# Homo sapiens TFRC, Transferrin receptor protein 1 (entries 1 to 280 of 1403)

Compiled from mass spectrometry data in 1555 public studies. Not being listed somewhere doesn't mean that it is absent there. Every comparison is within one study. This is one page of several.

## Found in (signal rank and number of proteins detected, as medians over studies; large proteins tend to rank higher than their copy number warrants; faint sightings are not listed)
• UT-7 cells | #10 of 5900 (1 study)
• MUTZ-3 cells | #13 of 4200 (1 study)
• bone marrow reticulocytes | #9 of 1700 (1 study)
• LOUCY cells | #22 of 3600 (1 study)
• H4 neuroglioma cells | #23 of 3500 (1 study)
• hematopoietic stem cells | #32 of 3500 (1 study)
• ALL-SIL cells | #37 of 3300 (1 study)
• HPB-ALL cells | #44 of 3200 (1 study)
• HFE145 cells | #40 of 2400 (1 study)
• SET-2 cells | #68 of 5900 (1 study)
• SU.86.86 cells | #80 of 7900 (1 study)
• SaOS-2 cells | #84 of 7000 (1 study)
• MKN45 cells | #52 of 2400 (1 study)
• 1BR3-hTERT cells | #92 of 7400 (1 study)
• CHP-212 cells | #48 of 1900 (1 study)
• bladder cancer cell lines | #80 of 4900 (1 study)
• LM2 cells | #100 of 7400 (1 study)
• COR-L24 cells | #110 of 8500 (1 study)
• OECM-1 cells | #100 of 6700 (1 study)
• CCRF-CEM cells | #77 of 3600 (1 study)
• NCI-H1568 cells | #110 of 7200 (1 study)
• A549-hACE2 cells | #100 of 6700 (1 study)
• proximal tubular epithelial cells | #100 of 6400 (1 study)
• low-grade serous ovarian cancer cells | #76 of 3400 (1 study)
• VM-Cub-1 cells | #64 of 2400 (1 study)
• 1411H cells | #61 of 2100 (1 study)
• A549-hACE2 cells (Homo sapiens with Severe acute respiratory syndrome coronavirus 2) | #110 of 6700 (1 study)
• NCI-H292 cells | #61 of 2000 (1 study)
• BT12 cells | #67 of 2400 (1 study)
• osteosarcoma cells | #120 of 7100 (1 study)
• SW1463 cells | #130 of 8600 (1 study)
• imBMEP-A cells | #86 of 3500 (1 study)
• MEL202 R625G-DEG cells | #130 of 7900 (1 study)
• H4 cells | #110 of 5100 (1 study)
• MNT-1 cells | #110 of 5800 (2 studies, 100 to 120)
• neuroblastoma cells | #93 of 3800 (1 study)
• T47D cells | #100 of 4300 (8 studies, middle half 81 to 130)
• PEER cells | #91 of 3400 (1 study)
• epithelial cells | #87 of 2900 (1 study)
• DU145 cells | #130 of 6200 (2 studies, 55 to 200)
• ME-1 cells | #130 of 5800 (1 study)
• NUGC-4 cells | #80 of 2300 (1 study)
• HSB-2 cells | #96 of 3300 (1 study)
• PEO1 cells | #130 of 6300 (1 study)
• GP2d cells | #130 of 6200 (1 study)
• placental villi (Homo sapiens with Zika virus) | #98 of 3200 (1 study)
• SF188 cells | #91 of 2800 (1 study)
• 1321N1 cells | #180 of 11000 (1 study)
• vertebra bone marrow | #130 of 5400 (1 study)
• placental villi | #100 of 3200 (1 study)
• Caco-2 cells | #130 of 4500 (7 studies, 83 to 1100)
• SCaBER cells | #140 of 5400 (1 study)
• KYSE-270 cells | #170 of 8300 (1 study)
• P12-ICHIKAWA cells | #110 of 3300 (1 study)
• NB1 cells | #180 of 8300 (2 studies, 79 to 280)
• A549 cells (Homo sapiens with Simian adenovirus Y25 with Severe acute respiratory syndrome coronavirus 2) | #160 of 6400 (1 study)
• SK-MEL-2 cells | #160 of 6600 (1 study)
• Huh7 cells | #160 of 6500 (14 studies, middle half 130 to 370)
• RD cells (Homo sapiens with Enterovirus A71) | #100 of 2600 (1 study)
• gastric cancer cell lines | #180 of 7500 (1 study)
• RERF-LC-KJ cells | #120 of 3300 (1 study)
• MDA-MB-435 cells | #92 of 2000 (1 study)
• PC-3 cells | #160 of 5800 (10 studies, middle half 78 to 260)
• giant cell tumor of bone cells | #170 of 7000 (1 study)
• KBM-7 cells | #180 of 7500 (1 study)
• cervical squamous cell carcinoma cells | #170 of 6300 (1 study)
• hepatocyte-like cells | #120 of 3300 (1 study)
• H226 cells | #120 of 3100 (1 study)
• MCF7 and T47D cells | #190 of 7400 (1 study)
• monocyte-derived macrophages | #130 of 3900 (10 studies, middle half 56 to 430)
• Patu-T cells | #110 of 2800 (1 study)
• HaCaT cells (Homo sapiens with Human alphaherpesvirus 1) | #170 of 5800 (1 study)
• LM3 cells | #160 of 5300 (1 study)
• cultured cancer cells | #200 of 8300 (1 study)
• Caco-2 cells (Homo sapiens with Severe acute respiratory syndrome coronavirus 2) | #160 of 5100 (4 studies, 110 to 450)
• vertebral bone marrow | #62 of 760 (1 study)
• HFFF2 cells (Homo sapiens with Human betaherpesvirus 5) | #190 of 6800 (1 study)
• Huh7 cells (Homo sapiens with SARS coronavirus) | #180 of 6500 (1 study)
• MDA-MB-231-LM2 cells | #170 of 5600 (1 study)
• SK-MEL-28 cells | #190 of 7000 (2 studies, 160 to 220)
• UM-UC-3 cells | #150 of 4100 (2 studies, 120 to 180)
• Calu-3 cells | #200 of 7400 (2 studies, 78 to 320)
• pericytes (Homo sapiens with Human immunodeficiency virus 1 with Severe acute respiratory syndrome coronavirus 2) | #190 of 6500 (1 study)
• placenta barrier model | #200 of 7000 (1 study)
• SNU-C5 cells (Homo sapiens with Escherichia coli) | #230 of 9100 (1 study)
• GAMG cells | #200 of 7000 (2 studies, 190 to 200)
• SW480 cells | #190 of 6500 (9 studies, middle half 150 to 240)
• OV231 cells | #200 of 7200 (1 study)
• ovarian clear cell carcinoma cells | #190 of 6100 (1 study)
• HL-60 cells | #180 of 5400 (5 studies, 66 to 240)
• Ewing sarcoma cells | #210 of 7300 (1 study)
• HEL cells | #180 of 5500 (1 study)
• U251 cells | #180 of 5400 (3 studies, 140 to 470)
• SW1710 cells | #120 of 2500 (1 study)
• tumor pericytes | #190 of 5600 (1 study)
• pericytes | #200 of 6500 (1 study)
• pancreatic cancer cell lines | #150 of 3500 (1 study)
• CHLA-266 cells | #130 of 2700 (1 study)
• OMM2.3 cells | #150 of 3300 (1 study)
• H441 cells | #220 of 7600 (3 studies, 220 to 320)
• A673 cells | #200 of 5900 (2 studies, 73 to 320)
• SNU-C5 cells | #230 of 8000 (1 study)
• fibroblasts (Homo sapiens with Human betaherpesvirus 5) | #220 of 6900 (1 study)
• OCI-Ly1 cells | #230 of 7900 (1 study)
• TEX cells | #220 of 6800 (1 study)
• 293T cells (Homo sapiens with Severe acute respiratory syndrome coronavirus 2) | #230 of 7600 (1 study)
• choroid plexus organoids | #210 of 6300 (1 study)
• SUM159PT cells | #200 of 5600 (6 studies, 84 to 450)
• dermal microvascular endothelial cells | #220 of 6700 (2 studies, 180 to 260)
• HPNE cells | #190 of 4900 (1 study)
• KM12C cells | #220 of 6800 (1 study)
• HCC1937 cells | #170 of 4100 (1 study)
• OSU-CLL cells | #79 of 840 (1 study)
• HCCLM3 cells | #210 of 5800 (1 study)
• HFFF-TERT fibroblasts (Homo sapiens with Vaccinia virus) | #230 of 6900 (2 studies, 92 to 370)
• CaOV3 cells | #200 of 5000 (1 study)
• H460 cells | #190 of 4800 (2 studies, 160 to 230)
• RC-K8 cells | #250 of 7800 (1 study)
• NALM-6 cells | #260 of 8100 (1 study)
• WM239A cells | #240 of 7200 (1 study)
• Huh7 cells (Homo sapiens with MERS coronavirus) | #240 of 6900 (1 study)
• hepatic stellate cells | #230 of 6400 (1 study)
• PC-3 and PC-3M cells | #150 of 2600 (1 study)
• pericytes (Homo sapiens with Severe acute respiratory syndrome coronavirus 2) | #230 of 6500 (1 study)
• cultured breast cell line | #240 of 6900 (1 study)
• NCI-H23 cells | #220 of 5400 (2 studies, 210 to 220)
• lens | #92 of 980 (1 study)
• PLB-985 cells | #230 of 5900 (1 study)
• pancreatic cancer cells | #240 of 6300 (3 studies, 140 to 1200)
• IGROV1 cells | #220 of 5200 (1 study)
• JJN-3 cells | #280 of 8400 (1 study)
• Hep3B2.1-7 cells | #250 of 6600 (1 study)
• PSN1 cells | #290 of 8900 (1 study)
• MOLT-4 cells | #230 of 5600 (2 studies, 210 to 250)
• Flp-In T-REx 293 cells | #280 of 8300 (1 study)
• D283 Med cells | #310 of 9600 (1 study)
• HFFF-TERT fibroblasts | #260 of 6900 (2 studies, 140 to 380)
• MOLT-16 cells | #180 of 3400 (1 study)
• pelvis | #230 of 5400 (1 study)
• mature monocyte-derived dendritic cells | #200 of 3800 (1 study)
• LNCaP AI cells | #260 of 6700 (1 study)
• SK-N-BE(2) cells | #260 of 6600 (2 studies, 210 to 300)
• KM12L4a cells | #240 of 5600 (1 study)
• KG-1 cells | #250 of 6000 (1 study)
• 451Lu cells | #210 of 4000 (1 study)
• HT-29 cells | #280 of 7100 (6 studies, 140 to 670)
• mature monocyte-derived dendritic cells (Homo sapiens with human herpesvirus 2) | #200 of 3800 (1 study)
• iPSC-derived cardioids | #220 of 4600 (1 study)
• BeWo b30 cells | #210 of 4000 (1 study)
• KURAMOCHI cells | #240 of 5100 (1 study)
• ES-2 cells | #240 of 4800 (1 study)
• 293T cells | #250 of 5400 (2 studies, 240 to 270)
• HT-1080 cells | #240 of 5000 (5 studies, 78 to 760)
• 92-1 cells | #190 of 2900 (1 study)
• retinal pigment epithelium | #290 of 7100 (1 study)
• BPH1 cells | #140 of 1600 (1 study)
• MIA PaCa-2 cells | #250 of 5200 (12 studies, middle half 170 to 360)
• monocyte-derived mature dendritic cells | #220 of 3900 (1 study)
• SiHa cells (Homo sapiens with Human papillomavirus type 16) | #220 of 3900 (1 study)
• mature monocyte-derived dendritic cells (Homo sapiens with human herpesvirus 1) | #220 of 3800 (1 study)
• Calu-3 cells (Homo sapiens with Severe acute respiratory syndrome coronavirus 2) | #300 of 7400 (4 studies, 160 to 380)
• LS180 cells | #370 of 11000 (1 study)
• HPAC cells | #230 of 4300 (2 studies, 160 to 300)
• KG-1a cells | #270 of 6000 (1 study)
• OVCAR-3 cells | #300 of 7300 (3 studies, 250 to 430)
• DLD-1 cells | #220 of 3800 (9 studies, middle half 210 to 390)
• SW620 cells | #250 of 5000 (6 studies, 240 to 750)
• NIH:OVCAR-3 cells | #250 of 4900 (1 study)
• A2780 cells | #300 of 7300 (3 studies, 270 to 460)
• UPMD2 cells | #200 of 3200 (1 study)
• iPSC-derived macrophages | #240 of 4500 (4 studies, 110 to 1400)
• Ishikawa cells | #260 of 5400 (2 studies, 130 to 390)
• BT-20 cells | #280 of 6000 (2 studies, 200 to 370)
• Ewing sarcoma xenograft tumors (Homo sapiens with Mus musculus) | #270 of 5600 (1 study)
• C-28/I2 cells | #230 of 3800 (1 study)
• urothelial tumor cells | #220 of 3700 (1 study)
• vertebra | #280 of 5700 (1 study)
• THP-1 macrophages (Homo sapiens with Vaccinia virus) | #320 of 7200 (1 study)
• LS174T cells | #260 of 4700 (2 studies, 190 to 330)
• placenta | #150 of 1600 (3 studies, 130 to 250)
• U1 cells (Homo sapiens with Human immunodeficiency virus 1) | #300 of 6400 (1 study)
• SKOV3-IP1 cells | #300 of 6300 (1 study)
• Mast97 cells | #350 of 8700 (1 study)
• SK-N-BE(2) cells (Homo sapiens with Human alphaherpesvirus 3) | #280 of 5600 (1 study)
• monocyte-derived mature dendritic cells (Homo sapiens with Human alphaherpesvirus 2) | #230 of 3900 (1 study)
• SUIT-2.028 cells | #160 of 1700 (1 study)
• fibroblasts (Homo sapiens with human cytomegalovirus) | #310 of 6600 (1 study)
• prostate cancer cells | #250 of 4500 (4 studies, 140 to 320)
• NT2-D1 cells | #260 of 4800 (1 study)
• K562 cells | #290 of 5900 (23 studies, middle half 140 to 410)
• NCH82 cells | #190 of 2600 (1 study)
• Huh1 cells | #290 of 5900 (2 studies, 230 to 350)
• CD4+ CAR-T cells | #270 of 5100 (1 study)
• chorionic villi | #130 of 1100 (2 studies, 76 to 180)
• lymphoblastoid cells | #230 of 3600 (2 studies, 190 to 270)
• HUVEC-CS cells | #300 of 5900 (1 study)
• U-87 MG cells | #280 of 5200 (4 studies, 210 to 390)
• monocyte-derived mature dendritic cells (Homo sapiens with Human alphaherpesvirus 1) | #240 of 3900 (1 study)
• Ramos cells | #260 of 4500 (5 studies, 210 to 410)
• Huh7 cells (Homo sapiens with Severe acute respiratory syndrome coronavirus 2) | #300 of 5900 (2 studies, 98 to 500)
• TT cells | #350 of 8100 (1 study)
• HCT116 cells | #280 of 5100 (32 studies, middle half 200 to 370)
• OVSAHO cells | #270 of 5000 (1 study)
• MEG-01 cells | #330 of 7300 (2 studies, 320 to 350)
• valve interstitial cells | #340 of 7600 (1 study)
• MAST109 cells | #360 of 8700 (1 study)
• KM12 cells | #290 of 5500 (2 studies, 130 to 460)
• Hs 578T cells | #300 of 5600 (2 studies, 120 to 480)
• HSC-6 cells | #220 of 3200 (1 study)
• WPMY-1 cells | #220 of 3100 (1 study)
• HCC38 cells | #120 of 960 (1 study)
• HFFF-TERT fibroblasts (Homo sapiens with Human betaherpesvirus 5) | #340 of 7000 (2 studies, 210 to 460)
• HAP1 cells | #340 of 7100 (11 studies, middle half 230 to 530)
• KM12SM cells | #330 of 6700 (1 study)
• granulosa cells | #260 of 4000 (4 studies, 160 to 340)
• CD8+ CAR-T cells | #330 of 6400 (1 study)
• H1975 cells | #230 of 3000 (1 study)
• SD-1 cells | #310 of 5700 (1 study)
• cholangiocytes | #360 of 7500 (1 study)
• JHOC-5 cells | #350 of 6900 (2 studies, 280 to 410)
• SK-MEL-239 cells | #290 of 4700 (1 study)
• KCNR cells | #390 of 8700 (1 study)
• U2OS cells | #290 of 4800 (20 studies, middle half 160 to 370)
• PL-21 cells | #320 of 5700 (1 study)
• MV4-11 cells | #340 of 6300 (6 studies, 130 to 620)
• NT2 cells | #330 of 6100 (2 studies, 210 to 450)
• LN-229 cells | #190 of 2000 (2 studies, 160 to 210)
• UMRC-2 cells | #210 of 2400 (1 study)
• trophectoderm stem cells | #230 of 3000 (1 study)
• IMR-90 cells | #370 of 7500 (1 study)
• BT-549 cells | #330 of 5900 (4 studies, 110 to 500)
• A549 cells (Homo sapiens with Influenza A virus) | #360 of 7100 (4 studies, 300 to 810)
• HFF cells infected with parasites (Toxoplasma gondii with Homo sapiens) | #270 of 4000 (1 study)
• LPS141 cells | #350 of 6600 (1 study)
• iPSC-derived retinal pigment epithelium | #380 of 7600 (1 study)
• MelJuSo cells | #310 of 5000 (2 studies, 180 to 440)
• LP-1 cells | #390 of 8100 (1 study)
• Tig120 fibroblasts | #260 of 3500 (1 study)
• triple-negative breast cancer cells | #210 of 2300 (1 study)
• NCI-H2030 cells | #330 of 5600 (2 studies, 220 to 440)
• EA.hy926 cells | #390 of 7900 (2 studies, 280 to 500)
• NCI-H838 cells | #250 of 3100 (1 study)
• SW48 cells | #260 of 3400 (1 study)
• MDA-MB-231 cells | #290 of 4200 (39 studies, middle half 160 to 450)
• MDA-MB-468 cells | #350 of 6200 (4 studies, 290 to 470)
• SW1990 cells | #380 of 7000 (1 study)
• A549 cells (Homo sapiens with Human adenovirus C serotype 5) | #340 of 5600 (1 study)
• BT-474 cells | #350 of 5800 (4 studies, 220 to 820)
• Mono-Mac-6 cells | #360 of 6000 (1 study)
• HEL92.1.7 cells | #350 of 5800 (1 study)
• MCF7 cells | #300 of 4100 (38 studies, middle half 200 to 450)
• TIG-3 cells | #380 of 6700 (1 study)
• SNU-423 cells | #380 of 6600 (1 study)
• Panc-1 cells | #350 of 5600 (8 studies, middle half 160 to 470)
• OE19 cells | #270 of 3200 (1 study)
• mesangial cells | #390 of 6800 (1 study)
• enteroids | #380 of 6300 (1 study)
• AC16 cells | #380 of 6500 (2 studies, 260 to 500)
• HFF-1 cells (Homo sapiens with Human betaherpesvirus 5) | #340 of 5100 (1 study)
• SCC61 cells | #280 of 3300 (1 study)
• ACHN cells | #280 of 3400 (1 study)
• pelvis bone marrow | #360 of 5500 (1 study)
• ECRF24 cells | #280 of 3300 (1 study)
• RH36 cells | #320 of 4300 (1 study)
• RD cells | #430 of 7700 (2 studies, 240 to 620)
• urothelial cells | #430 of 7500 (1 study)
• HMC3 cells | #450 of 8100 (2 studies, 340 to 550)
• PL45 cells | #250 of 2500 (1 study)
• Kasumi-1 cells | #340 of 4500 (3 studies, 29 to 820)
• KARPAS-45 cells | #290 of 3400 (1 study)
• renal proximal tubular epithelial cells (Homo sapiens with BK polyomavirus) | #440 of 7500 (1 study)
• CD8+ T cells | #230 of 2100 (2 studies, 51 to 410)
• OV81.2 cells | #430 of 7200 (1 study)
• astrocytes (Homo sapiens with Human immunodeficiency virus 1 with Severe acute respiratory syndrome coronavirus 2) | #380 of 5600 (1 study)
• LNCaP cells | #360 of 5000 (8 studies, middle half 280 to 690)
• RMG-1 cells | #260 of 2500 (1 study)
• U937 cells | #370 of 5400 (6 studies, 140 to 680)
• urothelial tumoroids | #320 of 3800 (1 study)
• NCI-H660 cells | #500 of 9500 (1 study)
• A431 cells | #400 of 6200 (4 studies, 270 to 740)